Homo sapiens PRKCZ (Protein kinase C zeta type)

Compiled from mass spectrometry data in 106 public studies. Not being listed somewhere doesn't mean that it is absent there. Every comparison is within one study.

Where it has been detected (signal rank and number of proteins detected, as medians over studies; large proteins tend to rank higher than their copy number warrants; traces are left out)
urothelial cells (Homo sapiens with BK polyomavirus)	#2300 of 7500 (1 study)
urothelial cells	#2400 of 7500 (1 study)
cardiac organoids	#2600 of 6600 (1 study)
COR-L24 cells	#2900 of 8500 (1 study)
Ishikawa cells	#2900 of 6800 (1 study)
Caco-2 cells (Homo sapiens with Severe acute respiratory syndrome coronavirus 2)	#2600 of 5200 (1 study)
induced hepatocytes	#3000 of 5900 (1 study)
MCF7 and T47D cells	#3400 of 7400 (1 study)
VL-17A cells	#3100 of 6100 (1 study)
intestinal epithelial cell monolayers	#3100 of 5500 (1 study)
RCC4 cells	#3300 of 6300 (1 study)
intestinal organoid monolayers (Homo sapiens with microbial community)	#3300 of 6300 (1 study)
induced neurons	#3800 of 7600 (1 study)
iPSC-derived retinal pigment epithelium	#3800 of 7600 (1 study)
induced pluripotent stem cells	#4000 of 7900 (6 studies, 3800 to 5800)
retinal pigment epithelium	#3900 of 7100 (1 study)
organotypic epidermis	#3800 of 6700 (1 study)
skin organoid epidermis	#4000 of 7100 (1 study)
placenta barrier model	#4000 of 7000 (1 study)
MCF7 cells	#4200 of 7600 (7 studies, 2900 to 5500)
KM12L4a cells	#3600 of 5600 (1 study)
SU.86.86 cells	#4400 of 7900 (1 study)
HT-29 cells	#4400 of 8000 (2 studies, 4300 to 4500)
TT cells	#4500 of 8100 (1 study)
jejunal enterocytes	#4000 of 6200 (1 study)
articular chondrocytes	#4400 of 7200 (1 study)
embryonic stem cells	#4900 of 9000 (1 study)
HEK293 cells	#4600 of 7900 (6 studies, 3300 to 6700)
HPAC cells	#4100 of 6100 (1 study)
HEK293T cells	#4500 of 7500 (4 studies, 3900 to 5100)
HMC3 cells	#4800 of 8200 (1 study)
PC-3 cells	#4900 of 8300 (2 studies, 4500 to 5300)
KM12C cells	#4400 of 6800 (1 study)
colon cancer cells	#4200 of 6100 (1 study)
SW480 cells	#4900 of 7900 (5 studies, 2400 to 5800)
SW1463 cells	#5100 of 8600 (1 study)
embryoid bodies	#5300 of 9000 (1 study)
GP2d cells	#4600 of 6700 (1 study)
U2OS cells	#4600 of 6700 (3 studies, 3000 to 6700)
white matter	#4600 of 6900 (1 study)
HAP1 cells	#5200 of 8600 (3 studies, 5100 to 5500)
breast tumor	#4600 of 6700 (1 study)
KYSE-270 cells	#5200 of 8300 (1 study)
kidney tubulointerstitium	#4700 of 6800 (1 study)
hESC-derived organoids	#4900 of 7200 (1 study)
HepG2 cells	#5100 of 7700 (5 studies, 3700 to 6400)
cultured breast cell line	#4900 of 6900 (1 study)
Calu-3 cells (Homo sapiens with Severe acute respiratory syndrome coronavirus 2)	#5000 of 7400 (1 study)
SK-MEL-28 cells	#6100 of 11000 (1 study)
MD55A3 cells	#5200 of 7700 (1 study)
HCT116 cells	#5600 of 8800 (4 studies, 4200 to 6100)
GAMG cells	#5100 of 7400 (1 study)
A431 cells	#5300 of 7900 (1 study)
renal proximal tubular epithelial cells	#5200 of 7500 (1 study)
SW620 cells	#5300 of 7900 (1 study)
A549 cells	#5300 of 7900 (1 study)
iPSC-derived cardiomyocytes	#6400 of 11000 (1 study)
DLD-1 cells	#6100 of 9300 (2 studies, 5500 to 6700)
LS180 cells	#6600 of 11000 (1 study)
ARPE-19 cells	#5800 of 8300 (1 study)
iPSC-derived dopaminergic neurons	#6000 of 8800 (1 study)
LNCaP cells	#6000 of 8800 (1 study)
SNU-C5 cells (Homo sapiens with Escherichia coli)	#6200 of 9100 (1 study)
PSN1 cells	#6200 of 8900 (1 study)
prostate cancer cells	#6400 of 9600 (1 study)
NCI-H660 cells	#6400 of 9500 (1 study)
MDA-MB-468 cells	#6900 of 11000 (1 study)
Merkel cell carcinoma xenograft tumor (Homo sapiens with Mus musculus)	#7400 of 11000 (1 study)

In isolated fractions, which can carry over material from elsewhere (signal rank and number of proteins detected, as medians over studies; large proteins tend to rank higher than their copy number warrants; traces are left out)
amniotic fluid, extracellular vesicles	#850 of 3400 (1 study)

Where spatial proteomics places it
actin cytoskeleton, cytosol	HEK293 cells
cytosol	HEK293 cells

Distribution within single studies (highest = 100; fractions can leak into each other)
pleura cancer cell lines 100, endometrium cancer cell lines 63, ovary cancer cell lines 46, kidney cancer cell lines 45, down to central nervous system cancer cell lines 8
MCF7 cells 100, HCC70 cells 73, SK-BR-3 cells 65, HCC1954 cells 65, down to BT-549 cells 29
MCF7 cells 100, HCC1419 cells 99, HCC38 cells 89, MDA-MB-157 cells 88, down to SUM149PT cells 56
COG-LL-402h cells 100, COG-LL-317 cells 87, Kasumi-2 cells 86, COG-LL-319h cells 77, down to COG-LL-394h cells 3
MCF7 cells 100, A431 cells 39, LPS141 cells 29, NCI-H2030 cells 26, down to SK-MEL-2 cells 16

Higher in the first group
human Calu-3 cells; SARS-CoV-2 infection (24 h) vs mock: 1.4× (n=3)
embryoid bodies differentiated from human HS980 embryonic stem cells vs human HS980 embryonic stem cells; embryoid body differentiation vs undifferentiated stem cells: 1.5× (n=3)
human Flp-In T-REx HEK293 cells inducibly expressing V5-FLAG-tagged GCase or empty vector; E326K GCase overexpression vs empty vector: 1.8× (n=2)
human Flp-In T-REx HEK293 cells inducibly expressing V5-FLAG-tagged GCase or empty vector; L444P GCase overexpression vs empty vector: 1.4× (n=2)
human HEK293T cells; chronic heat stress 39 °C for 4 days vs 37 °C, Hsp90α knockout: 2.1× (n=3)
human IMR90 lung fibroblasts; replicative senescence vs proliferative: quantified only in Senescent (n=4)
human IMR90 lung fibroblasts; replicative senescence vs proliferative, both treated with 8 uM Bortezomib for 4 h: quantified only in Senescent + Bortezomib (n=4)
induced hepatocytes differentiated from human iPSCs in culture vs human induced pluripotent stem cells; induced hepatocytes vs iPSCs, both control: 3.1× (n=5)
human induced pluripotent stem cells 201B7 vs human dermal fibroblasts HDF1388 in culture; iPSC 201B7 vs parental dermal fibroblasts: quantified only in iPSC (n=3)
human Ff-I01 iPSCs differentiated into hepatocyte-like cells in 2D culture; day 11 of differentiation vs day 0 iPSCs: 2.2× (n=3)
human Ff-I01 iPSCs differentiated into hepatocyte-like cells in 2D culture; day 13 of differentiation vs day 0 iPSCs: 4.2× (n=3)
human Ff-I01 iPSCs differentiated into hepatocyte-like cells in 2D culture; day 17 of differentiation vs day 0 iPSCs: 4.1× (n=2)
human Ff-I01 iPSCs differentiated into hepatocyte-like cells in 2D culture; day 21 of differentiation vs day 0 iPSCs: 2.7× (n=3)
human jejunal enteroids derived from adult stem cells; basal-out suspension culture vs Matrigel culture, both in differentiation medium for 6 days: 2.3× (n=4)
human jejunal enteroids derived from adult stem cells; apical-out suspension culture vs Matrigel culture, both in differentiation medium for 6 days: 2.9× (n=4)
FACS-sorted green-labelled human M1B26 cells (transformed MCF10A derivative) vs FACS-sorted red-labelled human MCF10A breast epithelial cells; transformed M1B26 cells vs MCF10A cells: quantified only in M1B26 alone (n=5)
human MCF10A cells; TGF-β1 (10 days) vs untreated: 1.4× (n=2)
human MCF7 breast cancer cells; long-term estrogen-deprived (LTED) vs parental, both serum-starved and unstimulated: 1.9× (n=3)
human MCF7 breast cancer cells; long-term estrogen-deprived (LTED) cells in their own estrogen-free medium vs parental cells in normal medium: 1.9× (n=3)
human MCF7 breast cancer cells; long-term estrogen deprivation vs parental regular medium: 1.6× (n=3)
human MDA-MB-231 breast cancer cells; palbociclib (7 days) vs DMSO, in serum-containing medium: 1.4× (n=2)
human MDA-MB-231 breast cancer cells; palbociclib (7 days) vs DMSO, serum-free medium for the last 24 h: 1.5× (n=3)
human PANC-1 pancreatic cancer cells; RMC-7977 (168 h) vs DMSO: 1.7× (n=3)
human PC3 prostate cancer cells vs human RWPE-1 benign prostate epithelial cells; PC3 prostate cancer cells vs benign RWPE-1 cells, both in MEM: 1.8× (n=3)
human VCaP prostate cancer cells after 2 days in hormone-deprived medium; 1 nM R1881 for 14 h vs DMSO: 1.7× (n=3)
human VCaP prostate cancer cells after 2 days in hormone-deprived medium; 1 nM R1881 for 28 h vs DMSO: 1.7× (n=3)

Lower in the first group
primary B cells isolated from human peripheral blood and cultured; EBV infection (4 days) vs uninfected: 1.6× (n=3)
primary B cells isolated from human peripheral blood and cultured; EBV infection (7 days) vs uninfected: 1.6× (n=3)
primary B cells isolated from human peripheral blood and cultured; EBV infection (14 days) vs uninfected: 1.4× (n=3)
primary B cells isolated from human peripheral blood and cultured; EBV infection (28 days) vs uninfected: 1.9× (n=3)
human HEK293 cells; FLAG-UPF3A overexpression vs wild type: quantified only in wild type (n=4)
human HEK293 wild-type cells; hypoxia (1% O2, 1 week) vs normoxia (21% O2): 1.5× (n=3)
H9 human embryonic stem cells differentiating into induced neurons by NGN2 induction; day 4 vs day 0 of neuronal differentiation: 2.6× (n=2)
H9 human embryonic stem cells differentiating into induced neurons by NGN2 induction; day 6 vs day 0 of neuronal differentiation: 5.3× (n=2)
H9 human embryonic stem cells differentiating into induced neurons by NGN2 induction; day 8 vs day 0 of neuronal differentiation: 5.2× (n=2)
H9 human embryonic stem cells differentiating into induced neurons by NGN2 induction; day 10 vs day 0 of neuronal differentiation: 4.5× (n=2)
H9 human embryonic stem cells differentiating into induced neurons by NGN2 induction; day 12 vs day 0 of neuronal differentiation: 3.9× (n=2)
human KOLF2.1J iPSCs differentiated into neurons in culture; day 3 of neuronal differentiation vs undifferentiated iPSCs: 2.7× (n=5)
human KOLF2.1J iPSCs differentiated into neurons in culture; day 7 of neuronal differentiation vs undifferentiated iPSCs: 5× (n=5)
human KOLF2.1J iPSCs differentiated into neurons in culture; day 10 of neuronal differentiation vs undifferentiated iPSCs: 5.8× (n=5)
human KOLF2.1J iPSCs differentiated into neurons in culture; day 14 of neuronal differentiation vs undifferentiated iPSCs: 6.1× (n=5); this study has 2 more such comparisons
human Ff-I01 iPSCs differentiated into hepatocyte-like cells in 2D culture; day 7 of differentiation vs day 0 iPSCs: 1.5× (n=3)
human K029A melanoma cells; chronic BRAF-inhibitor resistant vs parental, both DMSO-treated: 2.7× (n=3)
early-stage non-small cell lung cancer tumours; large cell neuroendocrine carcinoma vs adenocarcinoma: 1.3× (n=10)
human LX2 hepatic stellate cells; A-83-01 vs no inhibitor, both with TGFb: 1.8× (n=3)
human MCF7 breast cancer cells; tamoxifen-resistant (TAMR) cells with 4-hydroxytamoxifen vs parental cells in normal medium: 1.6× (n=3)
human SW620 colorectal adenocarcinoma cells vs human SW480 colorectal adenocarcinoma cells; SW620 vs SW480 cells: 1.4× (n=3)

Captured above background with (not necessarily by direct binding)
Strep affinity pull-downs from human HEK293T cells; TwinStrep-AMPK alpha1 pull-down vs vector control pull-down: quantified only in AMPK alpha1 bait (n=3)
BioID proximity-labelled proteins from human T-REx HEK293 cells; NS2A BioID vs negative control: 7.7× (n=3)

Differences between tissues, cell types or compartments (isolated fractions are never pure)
Homo sapiens CD4+ T cells; nucleus vs cytosol, resting cells: 8.7× lower (n=3)
Homo sapiens CD4+ T cells; membrane/organelle fraction vs cytosol, resting cells: 3.6× lower (n=3)

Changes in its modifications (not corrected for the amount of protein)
T410 phosphorylation (Q05513): human DLD-1 cells; 10% serum (10 min) vs untreated: 26× lower (n=4)